**NCU01439 (phosphoglycerate dehydrogenase), Neurospora crassa**

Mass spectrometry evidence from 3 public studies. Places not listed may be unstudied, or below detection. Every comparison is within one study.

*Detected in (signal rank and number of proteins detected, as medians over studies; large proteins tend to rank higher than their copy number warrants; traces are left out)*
* cultured cells — #120 of 3200 (2 studies)
* mycelium — #310 of 3600 (1 study)
* conidia — #350 of 3600 (1 study)